**IFT22 (Intraflagellar transport protein 22 homolog), Homo sapiens**

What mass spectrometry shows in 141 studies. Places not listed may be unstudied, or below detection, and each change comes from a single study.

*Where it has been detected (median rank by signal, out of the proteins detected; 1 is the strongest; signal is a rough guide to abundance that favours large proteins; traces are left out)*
• air-liquid interface bronchial epithelial cultures (Homo sapiens with Rhinovirus C)  no. 1200 of 1900 (1 study)
• stem cell-derived islets  no. 1900 of 4700 (1 study)
• mammary xenograft tumor (Homo sapiens with Mus musculus)  no. 2700 of 8100 (1 study)
• nasal epithelium ALI culture  no. 2100 of 4300 (1 study)
• sperm  no. 2400 of 5000 (5 studies, 1300 to 2600)
• nasal epithelium ALI culture (Homo sapiens with Severe acute respiratory syndrome coronavirus 2)  no. 2200 of 4300 (1 study)
• hESC-derived organoids  no. 3200 of 7200 (1 study)
• bronchoalveolar lavage fluid  no. 2800 of 4600 (1 study)
• neural progenitor cells  no. 3600 of 7500 (2 studies, 2900 to 4200)
• HEK293 Flp-In cells  no. 3800 of 8400 (1 study)
• iPSC-derived midbrain progenitor cells  no. 3400 of 6700 (1 study)
• testis  no. 3200 of 5700 (1 study)
• differentiated neural progenitor cells  no. 3300 of 5900 (1 study)
• SW480 cells  no. 3900 of 8200 (4 studies, 2700 to 6400)
• COR-L24 cells  no. 4100 of 8500 (1 study)
• SaOS-2 cells  no. 3800 of 7000 (1 study)
• PC-3 cells  no. 3800 of 6900 (3 studies, 3600 to 4200)
• SW620 cells  no. 4000 of 7200 (2 studies, 2600 to 5300)
• EBC-1 cells  no. 3900 of 7100 (1 study)
• Flp-In 293 cells  no. 4200 of 7700 (1 study)
• HAP1 cells  no. 4500 of 8600 (3 studies, 4500 to 6300)
• A549 cells (Homo sapiens with Influenza B virus)  no. 3600 of 5300 (1 study)
• LNCaP cells  no. 4400 of 7700 (2 studies, 4300 to 4400)
• KURAMOCHI cells  no. 3500 of 5100 (1 study)
• GAMG cells  no. 4300 of 7400 (1 study)
• HEK293T cells  no. 4400 of 7600 (9 studies, middle half 3500 to 5000)
• iPSC-derived dopaminergic neurons  no. 4700 of 8800 (1 study)
• NCI-H2030 cells  no. 4500 of 7900 (1 study)
• A431 cells  no. 4500 of 8000 (2 studies, 4200 to 4900)
• H1299 cells  no. 4400 of 7500 (2 studies, 3900 to 5000)
• MIA PaCa-2 cells  no. 4300 of 6900 (4 studies, 3800 to 5800)
• MCF-7 cells  no. 4600 of 7900 (8 studies, middle half 4200 to 5200)
• aortic endothelial cells  no. 4800 of 8600 (1 study)
• A549 cells  no. 4500 of 7500 (11 studies, middle half 3900 to 5300)
• kidney endothelial cells  no. 4800 of 8500 (1 study)
• RCC4 cells  no. 4200 of 6300 (1 study)
• lung endothelial cells  no. 4900 of 8500 (1 study)
• iPSC-derived cardiomyocytes  no. 5000 of 8600 (2 studies, 3100 to 6900)
• articular chondrocytes  no. 4600 of 7200 (1 study)
• cerebral organoids  no. 4700 of 7800 (1 study)
• A375 cells  no. 4700 of 7400 (4 studies, 3500 to 5800)
• SH-SY5Y cells  no. 4800 of 8000 (8 studies, middle half 4400 to 5600)
• PANC-1 cells  no. 4900 of 8200 (2 studies)
• MDA-MB-231 cells  no. 5200 of 9300 (3 studies, 2700 to 6200)
• NCI-H660 cells  no. 5300 of 9500 (1 study)
• brain endothelial cells  no. 5100 of 8500 (1 study)
• A549 cells (Homo sapiens with Influenza A virus)  no. 4700 of 7300 (2 studies, 3600 to 5900)
• U2OS cells  no. 4800 of 7600 (3 studies, 4300 to 5200)
• prostate cancer cells  no. 5500 of 9600 (1 study)
• HUVEC  no. 5200 of 8500 (1 study)
• 1321N1 cells  no. 5800 of 11000 (1 study)
• mobilized peripheral blood CD34+ cells  no. 5100 of 8300 (1 study)
• BLM cells  no. 5000 of 7700 (1 study)
• NCI-H1975 cells  no. 5000 of 7900 (1 study)
• cardiac endothelial cells  no. 5200 of 8400 (1 study)
• HT-29 cells  no. 5000 of 7500 (1 study)
• MCF7 and T47D cells  no. 5000 of 7400 (1 study)
• liver endothelial cells  no. 5300 of 8400 (1 study)
• QBI-293 cells  no. 4900 of 7000 (1 study)
• IMR-90 cells  no. 5200 of 8100 (1 study)
• induced pluripotent stem cells  no. 5200 of 7900 (4 studies, 4900 to 5800)
• SK-MEL-2 cells  no. 5200 of 8000 (1 study)
• induced neurons  no. 5200 of 7600 (3 studies, 3800 to 5200)
• melanoma cells  no. 5100 of 7400 (1 study)
• embryoid bodies  no. 5700 of 9000 (1 study)
• blood outgrowth endothelial cells  no. 5500 of 8300 (1 study)
• foreskin fibroblasts  no. 5900 of 9000 (1 study)
• HEK293 cells  no. 5700 of 8500 (8 studies, middle half 5400 to 6000)
• embryonic stem cells  no. 6000 of 9300 (2 studies)
• T-REx-293 cells  no. 5900 of 8900 (1 study)
• D283 Med cells  no. 6100 of 9600 (1 study)
• kidney tubular epithelial cells  no. 6000 of 9200 (1 study)
• Huh7 cells  no. 6200 of 9500 (2 studies, 5400 to 6900)
• lentoid bodies  no. 5900 of 8700 (1 study)
• HCT116 cells  no. 6000 of 9000 (3 studies, 5400 to 6900)
• ovarian tumor  no. 6100 of 8900 (1 study)
• MDA-MB-468 cells  no. 6700 of 11000 (1 study)
• LS180 cells  no. 6800 of 11000 (1 study)
• Merkel cell carcinoma xenograft tumor (Homo sapiens with Mus musculus)  no. 6700 of 11000 (1 study)
• SK-MEL-28 cells  no. 7100 of 11000 (1 study)

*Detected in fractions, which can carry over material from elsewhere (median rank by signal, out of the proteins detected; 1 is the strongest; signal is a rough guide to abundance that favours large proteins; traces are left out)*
• ARPE-19 cells, extracellular vesicles  no. 240 of 1700 (1 study)

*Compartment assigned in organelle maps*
• cytosol (UniProt gives cell projection and cilium)  HEK293 cells, SGBS preadipocytes

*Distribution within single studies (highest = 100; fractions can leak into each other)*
• T47D cells 100, CAL-51 cells 98, MDA-MB-157 cells 97, HCC1419 cells 92, down to HCC1143 cells 50
• MOLT-14 cells 100, MOLT-3 cells 76, Kasumi-2 cells 74, CCRF-HSB-2 cells 73, down to NALL-1 cells 29
• COR-L24 cells 100, KYSE-270 cells 7, TT cells 7
• HLE cells 100, SNU-182 cells 86, SNU-387 cells 68, HLF cells 54, down to HepG2 cells 7
• HLE cells 100, SNU-182 cells 86, SNU-387 cells 67, HLF cells 54, down to HepG2 cells 7

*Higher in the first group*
• FBL knockdown vs scrambled control, 96 h [cultured human cells]: 1.7-fold (n=3)
• embryoid bodies vs iPSCs [embryoid bodies differentiated from human hi12 iPSCs vs human hi12 induced pluripotent stem cells]: 2.8-fold (n=3)
• MLN4924 (2 µM, 6 h) vs DMSO [human HEK293T cells]: 1.5-fold (n=3)
• chronic BRAF-inhibitor resistant vs parental, both DMSO-treated [human K029A melanoma cells]: 1.8-fold (n=3)
• STARD7 shRNA knockdown vs control shRNA [human MCF7 breast cancer cells]: 1.9-fold (n=3)
• PC3 prostate cancer cells vs benign RWPE-1 cells, both in MEM [human PC3 prostate cancer cells vs human RWPE-1 benign prostate epithelial cells]: 2.1-fold (n=3)
• differentiated vs undifferentiated, wild type [human SH-SY5Y neuroblastoma cells]: 2.4-fold (n=3)

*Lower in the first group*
• riboflavin-deficient vs 1 µM riboflavin medium, 144 h [human A375 melanoma cells]: 1.6-fold (n=5)
• day 1 vs day 0 of neuronal differentiation [H9 human embryonic stem cells differentiating into induced neurons by NGN2 induction]: 1.3-fold (n=2)
• day 2 vs day 0 of neuronal differentiation [H9 human embryonic stem cells differentiating into induced neurons by NGN2 induction]: 1.4-fold (n=2)
• iPSC 201B7 vs parental dermal fibroblasts [human induced pluripotent stem cells 201B7 vs human dermal fibroblasts HDF1388 in culture]: 1.5-fold (n=3)
• day 7 of differentiation vs day 0 iPSCs [human Ff-I01 iPSCs differentiated into hepatocyte-like cells in 2D culture]: 1.6-fold (n=3)
• day 11 of differentiation vs day 0 iPSCs [human Ff-I01 iPSCs differentiated into hepatocyte-like cells in 2D culture]: 1.9-fold (n=3)
• day 13 of differentiation vs day 0 iPSCs [human Ff-I01 iPSCs differentiated into hepatocyte-like cells in 2D culture]: 2.8-fold (n=3)
• day 17 of differentiation vs day 0 iPSCs [human Ff-I01 iPSCs differentiated into hepatocyte-like cells in 2D culture]: 11-fold (n=2)
• day 21 of differentiation vs day 0 iPSCs [human Ff-I01 iPSCs differentiated into hepatocyte-like cells in 2D culture]: 5.9-fold (n=3)
• tamoxifen-resistant (TAMR) vs parental, both serum-starved and unstimulated [human MCF7 breast cancer cells]: 2.4-fold (n=3)
• IFN-γ (48 h) vs no IFN-γ, both with negative control siRNA [human NCI-H1944 lung adenocarcinoma cells]: 1.3-fold (n=3)
• day 59 duct-like organoids vs day 13 pancreatic progenitors [pancreatic cells differentiated in vitro from human embryonic stem cell line HUES8]: 1.6-fold (n=3)
• compound T (48 h) vs DMSO [human PC3 cells]: 1.8-fold (n=3)
• retinoic acid in 10% FBS for 6 days vs undifferentiated [human SH-SY5Y neuroblastoma cells]: 1.7-fold (n=3)
• 500 nM decitabine vs untreated [human SKOV3-IP1 ovarian cancer cells]: quantified only in control (n=3)
• acidic pH 6.4 vs pH 7.4, both in hypoxia [human SW1222 colorectal cancer cells]: 2.4-fold (n=3)

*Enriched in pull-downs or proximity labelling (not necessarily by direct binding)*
• StcE E447D pull-down vs unenriched lysate [StcE E447D mucin pull-downs from human Capan-2 pancreatic cancer cell lysate vs human Capan-2 pancreatic cancer cell lysate]: 15-fold (n=3)
• RAF1 catalytic domain-TurboID vs GFP-TurboID, both amino acid starved for 30 min [streptavidin pull-downs of biotinylated proteins from human cells with doxycycline-inducible TurboID fusions]: quantified only in CAT AA starved (n=3)
• nsp1-BioID2 pull-down vs BioID2-HA control pull-down [streptavidin pull-downs of biotinylated proteins from human HEK293 cells expressing BioID2 fusions]: quantified only in nsp1-BioID2 (n=2)
• FAME immunoprecipitation vs negative control immunoprecipitation [immunoprecipitates from human HEK293 cells expressing mouse FAME]: quantified only in FAME IP (n=6)
• GFP-TRIB3 pull-down vs GFP alone [anti-GFP pull-downs from human HEK293T cells transiently expressing GFP-fusion proteins]: quantified only in TRIB3 WT (n=3)
• GFP-TRIB3 N-terminal deletion pull-down vs GFP alone [anti-GFP pull-downs from human HEK293T cells transiently expressing GFP-fusion proteins]: quantified only in TRIB3 dN (n=3)
• GFP-TRIB3 C-terminal deletion pull-down vs GFP alone [anti-GFP pull-downs from human HEK293T cells transiently expressing GFP-fusion proteins]: quantified only in TRIB3 dC (n=3)
• FLAG-TTC30A pull-down vs untagged Cas9 control pull-down [anti-FLAG pull-downs from human HEK293T cells]: quantified only in FLAG-TTC30A (n=6)
• FLAG-TTC30B pull-down vs untagged Cas9 control pull-down [anti-FLAG pull-downs from human HEK293T cells]: quantified only in FLAG-TTC30B (n=6)
• FLAG-TTC30A pull-down vs untagged control [anti-FLAG pull-downs from human HEK293T cells, serum starved for 16 h]: quantified only in FLAG-TTC30A (n=6)
• FLAG-TTC30B pull-down vs untagged control [anti-FLAG pull-downs from human HEK293T cells, serum starved for 16 h]: quantified only in FLAG-TTC30B (n=6)
• LCA5 pull-down vs RAF1 control pull-down, in Cas9 control cells [Strep/FLAG-tag pull-downs from human HEK293T cells]: 160-fold (n=4)
• IFT88 pull-down vs RAF1 control pull-down, in Cas9 control cells [Strep/FLAG-tag pull-downs from human HEK293T cells]: 41-fold (n=4)
• LCA5 pull-down vs RAF1 control pull-down, in TTC30B knockout cells [Strep/FLAG-tag pull-downs from human HEK293T cells]: 220-fold (n=4)
• TTC30A wild type pull-down vs RAF1 control pull-down [Strep-Tactin pull-downs from human HEK293T cells transiently transfected with Strep/FLAG-tagged bait]: 69-fold (n=6)
• TTC30B wild type pull-down vs RAF1 control pull-down [Strep-Tactin pull-downs from human HEK293T cells transiently transfected with Strep/FLAG-tagged bait]: 27-fold (n=6)
• TTC30A wild type pull-down vs control-transfected cells [Strep-Tactin pull-downs from human HEK293T cells]: quantified only in TTC30A wt (n=6)
• TTC30B wild type pull-down vs control-transfected cells [Strep-Tactin pull-downs from human HEK293T cells]: quantified only in TTC30B wt (n=6)
• V5-CT45 pull-down vs V5 alone [anti-V5 pull-downs from human OVCAR5 ovarian cancer cells]: quantified only in OVCAR5 V5-CT45 (n=3)

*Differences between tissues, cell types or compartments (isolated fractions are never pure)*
• FOXJ1-positive vs FOXJ1-negative epithelium [laser-microdissected epithelial cells from human fallopian tube lesions and high-grade serous carcinoma]: 1.7-fold higher (n=25)
• HepG2 cells vs PH5CH hepatocytes [Homo sapiens]: 7.1-fold lower (n=3)

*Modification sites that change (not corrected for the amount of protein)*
• S137 phosphorylation (Q9H7X7): 8 days vs 0 min of differentiation [human pluripotent stem cells differentiating into cerebral organoids]: 1.5-fold higher (n=4)